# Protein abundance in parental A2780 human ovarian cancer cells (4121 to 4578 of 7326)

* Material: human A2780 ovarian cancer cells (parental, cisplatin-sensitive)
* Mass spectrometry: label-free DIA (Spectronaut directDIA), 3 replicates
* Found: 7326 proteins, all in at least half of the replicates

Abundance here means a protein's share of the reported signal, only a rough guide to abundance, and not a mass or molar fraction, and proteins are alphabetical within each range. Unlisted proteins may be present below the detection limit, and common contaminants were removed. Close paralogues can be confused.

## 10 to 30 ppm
* ACOT8
* ACSF2
* ACSS2
* ACTR8
* ADAM9
* ADGRE5
* AGAP1
* AGO3
* AGRN
* AK4
* ALDH1A1
* AMDHD2
* ANK2
* ANKMY2
* ANKRD52
* ANLN
* AP3M2
* AP3S2
* AP4S1
* ARHGAP8
* ARHGEF12
* ARID1A
* ASDURF
* ASL
* ATF7IP
* ATG10
* ATG101
* ATG5
* ATP6V0D2
* ATP9A
* AURKB
* B3GLCT
* BAIAP2
* BAIAP2L1
* BBX
* BCAS3
* BCL10
* BCL9L
* BDH2
* BICD1
* BLOC1S4
* BLOC1S5
* BORCS5
* BPGM
* C1orf52
* C2CD5
* C3orf38
* C9orf40
* CAAP1
* CAMK2D
* CAPN7
* CARD11
* CASP6
* CBR1
* CBX4
* CCDC88A
* CCNL1
* CCNL2
* CD276
* CDK16
* CEBPZOS
* CENPH
* CEP192
* CEP44
* CEP72
* CEP85
* CHCHD1
* CHEK1
* CHMP4C
* CHTF8
* CIC
* CINP
* CIZ1
* CLN5
* CLPTM1L
* CMAS
* COA3
* COG6
* CPNE2
* CRCP
* CRTC2
* CSNK1D
* CSRP2
* CTH
* CTNNB1
* CTTNBP2NL
* CTU2
* CUL7
* CYB5R3
* CYHR1
* CYREN
* DCAF16
* DCAF6
* DDAH1
* DDX19B
* DENND1A
* DESI2
* DIAPH3
* DIDO1
* DNAJC1
* DNM1
* DNTTIP1
* DPH1
* DPH5
* DTL
* DTNBP1
* DYNC2H1
* DYNC2I2
* DYNLL2
* EEF1DP3
* EEF2K
* EHBP1L1
* EML1
* EML3
* ERBIN
* ERCC1
* ERGIC3
* ERLIN1
* ETNK1
* ETV4
* EXOC8
* EXTL2
* EZH1
* EZH2
* F8A1
* FAM169A
* FAM89A
* FAM91A1
* FARS2
* FBXO28
* FCHO2
* FDX1
* FN3K
* FRG1
* FTH1
* FTSJ1
* GABARAP
* GALM
* GAS2L1
* GDAP2
* GEMIN2
* GEMIN7
* GHITM
* GIT2
* GNAQ
* GNG5
* GPD1L
* H3-3A
* H3C15
* HARS2
* HAUS1
* HAUS5
* HAUS6
* HAUS8
* HDAC3
* HDAC7
* HECTD3
* HERC2
* HIF1AN
* HIRA
* HIRIP3
* HLA-C
* HMCES
* HMG20B
* HMMR
* HNRNPA1L3
* HOMER1
* HPS1
* HPS6
* HS2ST1
* IFRD2
* ING2
* INO80E
* INTS6
* IQSEC1
* ISG20L2
* ITM2C
* ITSN2
* KAT7
* KCMF1
* KCTD5
* KDM1B
* KHNYN
* KIF1B
* KIF4A
* KLHL14
* KLHL22
* LARP6
* LDLR
* LENG1
* LIAT1
* LIX1L
* LMAN2L
* LNPEP
* LRCH1
* LRSAM1
* LYSMD2
* MAN2B1
* MANBA
* MAP2
* MAP3K7
* MAPK12
* MAPRE2
* MARK3
* MASTL
* MCL1
* MCM3AP
* MCRIP2
* MED21
* MED23
* MED27
* MED28
* MIEF1
* MINDY3
* MIOS
* MITD1
* MLST8
* MON1A
* MORF4L1
* MPHOSPH8
* MRPL30
* MRTFB
* MTCH1
* MTIF2
* MTMR6
* MTO1
* MZT2B
* NAA38
* NAAA
* NAGK
* NANP
* NCK2
* NCKIPSD
* NCOR1
* NCOR2
* NDE1
* NDUFAF1
* NDUFB2
* NDUFB6
* NECTIN1
* NECTIN2
* NEDD4
* NEXN
* NFIC
* NFKBIA
* NHEJ1
* NIBAN2
* NISCH
* NKAP
* NKTR
* NME7
* NOM1
* NOP14
* NPTN
* NRBF2
* NRK
* NSD2
* NSDHL
* NTHL1
* NUF2
* NUP42
* OS9
* OSBPL2
* OSBPL3
* OSGEPL1
* OTUD4
* OTULIN
* PALS1
* PANK2
* PARP2
* PARS2
* PASK
* PAX2
* PBX3
* PCGF6
* PCIF1
* PDCD2
* PDE6D
* PDZD11
* PER3
* PHACTR4
* PHIP
* PHKA2
* PHKB
* PHRF1
* PI4K2A
* PIAS2
* PIGK
* PIK3R1
* PIK3R2
* PIN4
* PINX1
* PIP4K2A
* PIP4K2C
* PLK1
* PLXNB2
* POLR1E
* PPCDC
* PPFIA1
* PPIP5K1
* PPP1R21
* PPP3CB
* PRAME
* PRC1
* PREB
* PROS1
* PRPF40B
* PTGR2
* PTGR3
* PTPN1
* PTRH2
* PTS
* PVR
* Q6ZSR9 – Uncharacterized protein FLJ45252
* QSOX2
* RAB12
* RAB13
* RAB23
* RAB5B
* RAB9A
* RABEP1
* RABL2A/RABL2B
* RAD1
* RAD51AP1
* RALGAPB
* RAP2C
* RASAL2
* RAVER2
* RBIS
* RBM33
* RC3H1
* REEP6
* RFX5
* RHOT1
* RIOK3
* RLF
* RMND5A
* RNF138
* RPP25L
* RPS19BP1
* RRN3
* RSL24D1
* RTF2
* RTN3
* RWDD1
* S100PBP
* SAC3D1
* SAMD4B
* SAPCD2
* SCARB2
* SCFD2
* SDE2
* SDHC
* SENP1
* SENP2
* SEPSECS
* SEPTIN3
* SEPTIN5
* SERPINB9
* SHCBP1
* SIPA1L1
* SLC1A4
* SLC39A10
* SLC44A1
* SLC4A2
* SLMAP
* SMARCD1
* SMC1B
* SMC6
* SMG1
* SMG8
* SMIM20
* SNX18
* SOCS2
* SOS1
* SP100
* SPAG5
* SPARC
* SPDL1
* SPNS1
* SPPL2A
* SRC
* SRCIN1
* SREBF2
* SRPRA
* SS18
* SSX2IP
* STARD7
* STK10
* STX6
* STX8
* SUFU
* SUMF1
* SURF1
* SYNGR2
* SYNJ2BP
* TACC2
* TAF6L
* TARBP1
* TBC1D16
* TCEAL4
* TERF2
* TFAP4
* TGFB1I1
* TGFBRAP1
* TGIF1
* TGOLN2
* THADA
* TIMM22
* TMED4
* TMEM126A
* TMEM179B
* TMLHE
* TNRC6B
* TRAF2
* TRAPPC2/TRAPPC2B
* TRAPPC8
* TRIM11
* TRIM32
* TRIM4
* TRIO
* TRMT11
* TRMT13
* TSC2
* TTC28
* TTK
* TYW5
* UBE3C
* UBR1
* ULK3
* UPP1
* USH2A
* USP16
* UTP3
* VCPIP1
* VIPAS39
* VPS37B
* VPS39
* VPS51
* VPS8
* VTI1B
* WBP4
* WDR46
* WDR70
* WDR73
* WRAP53
* WWC2
* YEATS2
* YIPF4
* ZCRB1
* ZFHX3
* ZMIZ2
* ZMYM4
* ZNF346
* ZNF385A
* ZNF451
* ZNF609
* ZNG1F/ZNG1C/ZNG1E